== PA0622 Probable bacteriophage protein, Pseudomonas aeruginosa ==

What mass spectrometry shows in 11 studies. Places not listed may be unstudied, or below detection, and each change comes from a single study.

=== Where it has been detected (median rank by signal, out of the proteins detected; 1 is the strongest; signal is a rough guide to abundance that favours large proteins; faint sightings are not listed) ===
- cultured cells (Pseudomonas aeruginosa with Pseudomonas phage WCHPA-P1) | no. 1500 of 3400 (1 study)
- cultured cells (Pseudomonas aeruginosa with Pseudomonas phage phiKZ) | no. 1600 of 3000 (2 studies, 1400 to 1800)
- cultured cells | no. 1600 of 2800 (7 studies, 900 to 1800)

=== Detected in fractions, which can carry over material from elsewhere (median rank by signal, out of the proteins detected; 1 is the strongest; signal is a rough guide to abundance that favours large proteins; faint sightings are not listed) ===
- cultured cells, extracellular vesicles | no. 26 of 1500 (2 studies, 20 to 33)

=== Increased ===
- hydrogen peroxide (2 h) vs untreated 2 h control, in Pseudomonas aeruginosa clinical isolate LESlike1 grown in cation-adjusted Mueller-Hinton broth: 37x (n=4)
- oxaborole-resistant mutant 5 vs wild type, in Pseudomonas aeruginosa cultured in LB medium to early stationary phase: 1.9x (n=4)
- oxaborole-resistant mutant 7 vs wild type, in Pseudomonas aeruginosa cultured in LB medium to early stationary phase: 1.8x (n=4)
- oxaborole-resistant mutant 10 vs wild type, in Pseudomonas aeruginosa cultured in LB medium to early stationary phase: 1.8x (n=4)
- oxaborole-resistant mutant 11 vs wild type, in Pseudomonas aeruginosa cultured in LB medium to early stationary phase: 1.9x (n=4)